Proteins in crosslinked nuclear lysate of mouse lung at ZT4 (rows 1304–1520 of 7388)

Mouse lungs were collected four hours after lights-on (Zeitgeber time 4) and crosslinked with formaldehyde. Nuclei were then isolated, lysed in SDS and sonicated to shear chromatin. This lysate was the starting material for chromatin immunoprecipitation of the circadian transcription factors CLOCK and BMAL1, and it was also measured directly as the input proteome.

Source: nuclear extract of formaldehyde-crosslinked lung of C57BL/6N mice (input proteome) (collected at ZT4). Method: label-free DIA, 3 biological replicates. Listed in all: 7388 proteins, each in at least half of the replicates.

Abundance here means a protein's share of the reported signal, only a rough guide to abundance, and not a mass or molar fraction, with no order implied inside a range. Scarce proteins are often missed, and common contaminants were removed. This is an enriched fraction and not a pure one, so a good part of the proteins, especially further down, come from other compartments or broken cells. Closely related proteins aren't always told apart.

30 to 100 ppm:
A1bg (Alpha-1B-glycoprotein): usual location: secreted; Aars1 (Alanine--tRNA ligase, cytoplasmic): usual location: cytoplasm and nucleus; Acsl1 (Long-chain-fatty-acid--CoA ligase 1): usual location: mitochondrion and peroxisome; Acsl5 (Long-chain-fatty-acid--CoA ligase 5): usual location: mitochondrion and endoplasmic reticulum; Adss1 (Adenylosuccinate synthetase isozyme 1): usual location: cytoplasm and membrane; Afg2a (ATPase family gene 2 protein homolog A): usual location: cytoplasm and mitochondrion; Ahcyl2 (Putative adenosylhomocysteinase 3): usual location: cytoplasm and microsome; Aimp2 (Aminoacyl tRNA synthase complex-interacting multifunctional protein 2): usual location: cytoplasm and cytosol.
Aip (AH receptor-interacting protein): usual location: cytoplasm; Amdhd1 (Probable imidazolonepropionase); Anpep (Aminopeptidase N): usual location: cell membrane; Anxa7 (Annexin A7); Ap1g1 (AP-1 complex subunit gamma-1): usual location: Golgi and cytoplasmic vesicle; Ap2a1 (AP-2 complex subunit alpha-1): usual location: cell membrane and membrane; Apoc1 (Apolipoprotein C-I): usual location: secreted; Arcn1 (Coatomer subunit delta): usual location: cytoplasm and Golgi.
Arfip1 (Arfaptin-1): usual location: Golgi; Atp2b1 (Plasma membrane calcium-transporting ATPase 1): usual location: cell membrane and basolateral cell membrane; Atp5mf (ATP synthase F(0) complex subunit f, mitochondrial): usual location: mitochondrion; Atp5mg (ATP synthase F(0) complex subunit g, mitochondrial): usual location: mitochondrion; Atp6v0c (V-type proton ATPase 16 kDa proteolipid subunit c): usual location: cytoplasmic vesicle and clathrin-coated vesicle membrane; Atp6v0d1 (V-type proton ATPase subunit d 1): usual location: membrane and lysosome; Atp6v1f (V-type proton ATPase subunit F): usual location: cytoplasmic vesicle and secretory vesicle; Baat (Bile acid-CoA:amino acid N-acyltransferase): usual location: cytoplasm and cytosol.
Bcas2 (Pre-mRNA-splicing factor SPF27): usual location: nucleus and nucleolus; Bin1 (Myc box-dependent-interacting protein 1): usual location: nucleus and cytoplasm; Brwd1 (Bromodomain and WD repeat-containing protein 1): usual location: cytoplasm and nucleus; Casq2 (Calsequestrin-2): usual location: sarcoplasmic reticulum lumen; Cdc26 (Anaphase-promoting complex subunit CDC26): usual location: nucleus; Copb2 (Coatomer subunit beta'): usual location: cytoplasm and cytosol; Copg1 (Coatomer subunit gamma-1): usual location: cytoplasm and cytosol; Cops3 (COP9 signalosome complex subunit 3): usual location: cytoplasm and nucleus.
Cox5a (Cytochrome c oxidase subunit 5A, mitochondrial): usual location: mitochondrion; Cpsf6 (Cleavage and polyadenylation specificity factor subunit 6): usual location: nucleus and nucleoplasm; Ctbp2 (C-terminal-binding protein 2): usual location: nucleus and synapse; Cubn (Cubilin): usual location: apical cell membrane and cell membrane; Cxadr (Coxsackievirus and adenovirus receptor homolog): usual location: cell membrane and basolateral cell membrane; Cyp2d10 (Cytochrome P450 2D10): usual location: endoplasmic reticulum and microsome membrane; D8Ertd738e (Leydig cell tumor 10 kDa protein homolog); Dctn3 (Dynactin subunit 3): usual location: cytoplasm and cytoskeleton.
Dctn6 (Dynactin subunit 6): usual location: cytoplasm and cytoskeleton; Ddx46 (Probable ATP-dependent RNA helicase DDX46): usual location: nucleus and cajal body; Ddx6 (Probable ATP-dependent RNA helicase DDX6): usual location: cytoplasm and p-body; Dek (Protein DEK): usual location: nucleus; Dhdh (Trans-1,2-dihydrobenzene-1,2-diol dehydrogenase); Dhx15 (ATP-dependent RNA helicase DHX15): usual location: nucleus and nucleolus; Dnaja2 (DnaJ homolog subfamily A member 2): usual location: membrane; Dpp3 (Dipeptidyl peptidase 3): usual location: cytoplasm and cytosol.
Dync1li2 (Cytoplasmic dynein 1 light intermediate chain 2): usual location: cytoplasm and cytoskeleton; Dynlrb1 (Dynein light chain roadblock-type 1): usual location: cytoplasm and cytoskeleton; Efemp1 (EGF-containing fibulin-like extracellular matrix protein 1): usual location: secreted and extracellular space; Eif2s1 (Eukaryotic translation initiation factor 2 subunit 1): usual location: cytoplasm and stress granule; Eif3d (Eukaryotic translation initiation factor 3 subunit D): usual location: cytoplasm; Eif3h (Eukaryotic translation initiation factor 3 subunit H): usual location: cytoplasm; Eif3l (Eukaryotic translation initiation factor 3 subunit L): usual location: cytoplasm; Eif4g1 (Eukaryotic translation initiation factor 4 gamma 1): usual location: cytoplasm and nucleus.
Elp1 (Elongator complex protein 1): usual location: cytoplasm and nucleus; Eml2 (Echinoderm microtubule-associated protein-like 2): usual location: cytoplasm and cytoskeleton; Eml6 (Echinoderm microtubule-associated protein-like 6): usual location: cytoplasm and cytoskeleton; Eng (Endoglin): usual location: cell membrane; Eny2 (Transcription and mRNA export factor ENY2): usual location: nucleus and nucleoplasm; Eps15 (Epidermal growth factor receptor substrate 15): usual location: cytoplasm and cell membrane; Eps15l1 (Epidermal growth factor receptor substrate 15-like 1): usual location: cell membrane and nucleus; Eps8l2 (Epidermal growth factor receptor kinase substrate 8-like protein 2): usual location: cytoplasm and cell projection.
F11r (Junctional adhesion molecule A): usual location: cell junction and tight junction; Fam162a (Protein FAM162A): usual location: mitochondrion; Fbln5 (Fibulin-5): usual location: secreted and extracellular space; Fmod (Fibromodulin): usual location: secreted and extracellular space; Foxl2 (Forkhead box protein L2): usual location: nucleus; Ftl1 (Ferritin light chain 1): usual location: cytoplasm and cytoplasmic vesicle; Gclm (Glutamate--cysteine ligase regulatory subunit); Gdi1 (Rab GDP dissociation inhibitor alpha): usual location: cytoplasm and Golgi.
Gls (Glutaminase kidney isoform, mitochondrial): usual location: mitochondrion and cytoplasm; Gna11 (Guanine nucleotide-binding protein subunit alpha-11): usual location: cell membrane and cytoplasm; Gna13 (Guanine nucleotide-binding protein subunit alpha-13): usual location: membrane and melanosome; Gnao1 (Guanine nucleotide-binding protein G(o) subunit alpha): usual location: cell membrane and membrane; Gnaq (Guanine nucleotide-binding protein G(q) subunit alpha): usual location: cell membrane and Golgi; Gng12 (Guanine nucleotide-binding protein G(I)/G(S)/G(O) subunit gamma-12): usual location: cell membrane; Gosr1 (Golgi SNAP receptor complex member 1): usual location: Golgi; Gp1ba (Platelet glycoprotein Ib alpha chain): usual location: membrane.
Gp5 (Platelet glycoprotein V): usual location: membrane; Gsdmd (Gasdermin-D): usual location: cytoplasm and cytosol; Gsk3b (Glycogen synthase kinase-3 beta): usual location: cytoplasm and nucleus; Guk1 (Guanylate kinase): usual location: photoreceptor inner segment and cytoplasm; H3-5 (Histone H3.3C): usual location: nucleus and chromosome; Hmox2 (Heme oxygenase 2): usual location: microsome membrane and endoplasmic reticulum; Hnrnph3 (Isoform of D3Z3N4, Heterogeneous nuclear ribonucleoprotein H3); Hsbp1 (Heat shock factor-binding protein 1): usual location: nucleus.
Hspb8 (Heat shock protein beta-8): usual location: cytoplasm and nucleus; Htra2 (Serine protease HTRA2, mitochondrial): usual location: mitochondrion; Hyal2 (Hyaluronidase-2): usual location: cell membrane; Idh3g (Isocitrate dehydrogenase [NAD] subunit gamma 1, mitochondrial): usual location: mitochondrion; Impdh1 (Inosine-5'-monophosphate dehydrogenase 1): usual location: cytoplasm and nucleus; Inf2 (Inverted formin-2): usual location: cytoplasm and perinuclear region; Itih2 (Inter-alpha-trypsin inhibitor heavy chain H2): usual location: secreted; Ivd (Isovaleryl-CoA dehydrogenase, mitochondrial): usual location: mitochondrion.
Lama2 (Laminin subunit alpha-2): usual location: secreted and extracellular space; Lap3 (Cytosol aminopeptidase): usual location: cytoplasm; Llgl1 (Lethal(2) giant larvae protein homolog 1): usual location: early endosome membrane and Golgi; Lpcat1 (Lysophosphatidylcholine acyltransferase 1): usual location: endoplasmic reticulum and Golgi; Lsm8 (U6 snRNA-associated Sm-like protein LSm8): usual location: nucleus; Ltbp2 (Latent-transforming growth factor beta-binding protein 2): usual location: secreted and extracellular space; Lyz1 (Lysozyme C-1): usual location: secreted; Mavs (Mitochondrial antiviral-signaling protein): usual location: mitochondrion and peroxisome.
Mccc2 (Methylcrotonoyl-CoA carboxylase beta chain, mitochondrial): usual location: mitochondrion; Mcts1 (Malignant T-cell-amplified sequence 1): usual location: cytoplasm; Memo1 (Protein MEMO1); Mfap5 (Microfibrillar-associated protein 5): usual location: secreted and extracellular space; Mmgt1 (ER membrane protein complex subunit 5): usual location: endoplasmic reticulum and Golgi; Mogs (Mannosyl-oligosaccharide glucosidase): usual location: endoplasmic reticulum; Mta2 (Metastasis-associated protein MTA2): usual location: nucleus; Myef2 (Myelin expression factor 2): usual location: nucleus.
Myh7 (Myosin-7): usual location: cytoplasm and myofibril; Myl2 (Myosin regulatory light chain 2, ventricular/cardiac muscle isoform): usual location: cytoplasm and myofibril; Myo18a (Unconventional myosin-XVIIIa): usual location: Golgi and cytoplasm; Myom2 (Myomesin 2); Napa (Alpha-soluble NSF attachment protein): usual location: cell membrane; Ndrg2 (Protein NDRG2): usual location: cytoplasm and perinuclear region; Ndufs1 (NADH-ubiquinone oxidoreductase 75 kDa subunit, mitochondrial): usual location: mitochondrion; Nfkb1 (Nuclear factor NF-kappa-B p105 subunit): usual location: cytoplasm and nucleus.
Nptn (Neuroplastin): usual location: cell membrane and postsynaptic density; Numa1 (Nuclear mitotic apparatus protein 1): usual location: nucleus and nucleoplasm; Nup43 (Nucleoporin Nup43): usual location: chromosome and centromere; Oat (Ornithine aminotransferase, mitochondrial): usual location: mitochondrion; Ola1 (Obg-like ATPase 1): usual location: cytoplasm and nucleus; Osbpl9 (Oxysterol-binding protein-related protein 9): usual location: late endosome membrane and Golgi; Pabpn1 (Polyadenylate-binding protein 2): usual location: cytoplasm and nucleus; Patj (InaD-like protein): usual location: cell junction and tight junction.
Pck2 (Phosphoenolpyruvate carboxykinase [GTP], mitochondrial): usual location: mitochondrion; Pdcl3 (Phosducin-like protein 3): usual location: cytoplasm and perinuclear region; Pfkl (ATP-dependent 6-phosphofructokinase, liver type): usual location: cytoplasm; Pgam2 (Phosphoglycerate mutase 2); Pgm3 (Phosphoacetylglucosamine mutase); Phgdh (D-3-phosphoglycerate dehydrogenase); Picalm (Phosphatidylinositol-binding clathrin assembly protein): usual location: cell membrane and membrane; Pitpnb (Phosphatidylinositol transfer protein beta isoform): usual location: Golgi and endoplasmic reticulum.
Pnkp (Bifunctional polynucleotide phosphatase/kinase): usual location: nucleus; Ppif (Peptidyl-prolyl cis-trans isomerase F, mitochondrial): usual location: mitochondrion; Ppp1r12c (Protein phosphatase 1 regulatory subunit 12C): usual location: cytoplasm and cytoskeleton; Ppp2ca (Serine/threonine-protein phosphatase 2A catalytic subunit alpha isoform): usual location: cytoplasm and nucleus; Ppp2r5a (Serine/threonine-protein phosphatase 2A 56 kDa regulatory subunit alpha isoform): usual location: cytoplasm and nucleus; Prkar2b (cAMP-dependent protein kinase type II-beta regulatory subunit): usual location: cytoplasm and cell membrane; Prkcsh (Glucosidase 2 subunit beta): usual location: endoplasmic reticulum; Prps1 (Ribose-phosphate pyrophosphokinase 1).
Psma7 (Proteasome subunit alpha type-7): usual location: cytoplasm and nucleus; Psmb6 (Proteasome subunit beta type-6): usual location: cytoplasm and nucleus; Psmd12 (26S proteasome non-ATPase regulatory subunit 12); Ptbp3 (Polypyrimidine tract-binding protein 3); Ptpa (Serine/threonine-protein phosphatase 2A activator): usual location: cytoplasm and nucleus; Puf60 (Poly(U)-binding-splicing factor PUF60): usual location: nucleus; Pygl (Glycogen phosphorylase, liver form): usual location: cytoplasm and cytosol; Qdpr (Dihydropteridine reductase).
Qki (KH domain-containing RNA-binding protein QKI): usual location: cytoplasm and nucleus; Rab2a (Ras-related protein Rab-2A): usual location: endoplasmic reticulum and melanosome; Rab5c (Ras-related protein Rab-5C): usual location: cell membrane and early endosome membrane; Rab6a (Ras-related protein Rab-6A): usual location: Golgi and cytoplasmic vesicle; Ralb (Ras-related protein Ral-B): usual location: cell membrane and midbody; Ranbp1 (Ran-specific GTPase-activating protein); Rasa3 (Ras GTPase-activating protein 3); Rbm25 (RNA-binding protein 25): usual location: nucleus and cytoplasm.
Rpl19 (Large ribosomal subunit protein eL19): usual location: cytoplasm; Rpl27a (Large ribosomal subunit protein uL15): usual location: cytoplasm; Rpl36 (Large ribosomal subunit protein eL36): usual location: cytoplasm and cytosol; Rprd1b (Regulation of nuclear pre-mRNA domain-containing protein 1B): usual location: nucleus; S100a4 (Protein S100-A4): usual location: secreted and nucleus; Samd4a (Protein Smaug homolog 1): usual location: cytoplasm and cell projection; Sdf2l1 (Stromal cell-derived factor 2-like protein 1): usual location: endoplasmic reticulum; Sec14l4 (SEC14-like protein 4).
Sec23b (Protein transport protein Sec23B): usual location: cytoplasmic vesicle and copii-coated vesicle membrane; Sephs1 (Selenide, water dikinase 1): usual location: cell membrane and nucleus; Serpinf2 (Alpha-2-antiplasmin): usual location: secreted; Sf1 (Splicing factor 1): usual location: nucleus; Sf3a1 (Splicing factor 3A subunit 1): usual location: nucleus; Sf3b2 (Splicing factor 3B subunit 2): usual location: nucleus; Sf3b3 (Splicing factor 3B subunit 3): usual location: nucleus; Skic8 (Superkiller complex protein 8): usual location: nucleus and cytoplasm.
Slc16a7 (Monocarboxylate transporter 2): usual location: cell membrane and cytoplasm; Slc34a1 (Sodium-dependent phosphate transport protein 2A): usual location: apical cell membrane and cell membrane; Slk (STE20-like serine/threonine-protein kinase): usual location: cytoplasm; Smap1 (Stromal membrane-associated protein 1): usual location: cell membrane; Smc2 (Structural maintenance of chromosomes protein 2): usual location: nucleus and cytoplasm; Snrnp200 (U5 small nuclear ribonucleoprotein 200 kDa helicase): usual location: nucleus; Snrpa1 (U2 small nuclear ribonucleoprotein A'): usual location: nucleus; Snrpc (U1 small nuclear ribonucleoprotein C): usual location: nucleus.
Snx18 (Sorting nexin-18): usual location: endomembrane system and endosome membrane; Snx5 (Sorting nexin-5): usual location: endosome and early endosome; Sod1 (Superoxide dismutase [Cu-Zn]): usual location: cytoplasm and nucleus; Sorbs1 (Sorbin and SH3 domain-containing protein 1): usual location: cell junction and adherens junction; Srsf2 (Serine/arginine-rich splicing factor 2): usual location: nucleus and nucleoplasm; Srsf9 (Serine/arginine-rich splicing factor 9): usual location: nucleus; Stat3 (Signal transducer and activator of transcription 3): usual location: cytoplasm and nucleus; Stk24 (Serine/threonine-protein kinase 24): usual location: cytoplasm and nucleus.
Stoml2 (Stomatin-like protein 2, mitochondrial): usual location: cell membrane and mitochondrion; Strap (Serine-threonine kinase receptor-associated protein): usual location: cytoplasm and nucleus; Sumo2 (Small ubiquitin-related modifier 2): usual location: nucleus and pml body; Tinagl1 (Tubulointerstitial nephritis antigen-like): usual location: secreted; Tm9sf3 (Transmembrane 9 superfamily member 3): usual location: membrane; Tmed9 (Transmembrane emp24 domain-containing protein 9): usual location: endoplasmic reticulum and Golgi; Tmem11 (Transmembrane protein 11, mitochondrial): usual location: mitochondrion; Tmem30a (Cell cycle control protein 50A): usual location: membrane and cell membrane.
Tmod2 (Tropomodulin-2): usual location: cytoplasm and cytoskeleton; Tnni3 (Troponin I, cardiac muscle); Trim28 (Transcription intermediary factor 1-beta): usual location: nucleus; Trmt112 (Multifunctional methyltransferase subunit TRM112-like protein): usual location: nucleus and nucleoplasm; Twf2 (Twinfilin-2): usual location: cytoplasm and cytoskeleton; Ube2v2 (Ubiquitin-conjugating enzyme E2 variant 2); Ubxn1 (UBX domain-containing protein 1): usual location: cytoplasm; Urod (Uroporphyrinogen decarboxylase): usual location: cytoplasm and cytosol.
Usp5 (Ubiquitin carboxyl-terminal hydrolase 5): usual location: cytoplasm and stress granule; Vps25 (Vacuolar protein-sorting-associated protein 25): usual location: cytoplasm and endosome membrane; Vps26a (Vacuolar protein sorting-associated protein 26A): usual location: cytoplasm and endosome membrane; Wasf2 (Actin-binding protein WASF2): usual location: cytoplasm and cytoskeleton; Wbp11 (WW domain-binding protein 11): usual location: nucleus and cytoplasm; Yars1 (Tyrosine--tRNA ligase, cytoplasmic): usual location: cytoplasm and nucleus; Yes1 (Tyrosine-protein kinase Yes): usual location: cell membrane and cytoplasm; Zc3h13 (Zinc finger CCCH domain-containing protein 13): usual location: nucleus and nucleoplasm.
Znf207 (BUB3-interacting and GLEBS motif-containing protein ZNF207): usual location: nucleus and chromosome.